== Serum extracellular vesicle proteins in people with morbid obesity before and 6 months after bariatric surgery ==

Extracellular vesicles were collected from the serum of people with morbid obesity, some with diabetes and some without, once before bariatric surgery and again six months afterwards. The vesicles were isolated with a polymer-based precipitation reagent. This method also brings down abundant serum proteins such as lipoproteins, complement factors and immunoglobulins, so the protein set reflects circulating plasma proteins as well as vesicle cargo. Surgery produces large weight loss and often improves glucose control, so the comparison captures systemic changes that follow those.

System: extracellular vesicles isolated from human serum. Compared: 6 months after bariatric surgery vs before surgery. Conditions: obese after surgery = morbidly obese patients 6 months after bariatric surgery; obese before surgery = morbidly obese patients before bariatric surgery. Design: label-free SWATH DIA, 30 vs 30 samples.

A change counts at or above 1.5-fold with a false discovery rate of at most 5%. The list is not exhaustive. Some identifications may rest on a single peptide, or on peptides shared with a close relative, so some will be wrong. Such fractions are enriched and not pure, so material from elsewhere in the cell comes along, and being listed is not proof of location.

Of 188 proteins tested, none was higher and 1 lower in “obese after surgery” than in “obese before surgery”.

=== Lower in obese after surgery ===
gene	name	fold change	consistent replicates
PRG4	Proteoglycan 4	2.2x	8/8

Proteoglycan 4 (lubricin) is a mucin-like secreted glycoprotein best known as a joint lubricant made by synovial cells and chondrocytes, and it also circulates in blood. It falls about twofold after surgery. Because the vesicle preparation is a crude precipitate, this change may reflect the free serum protein rather than vesicle cargo.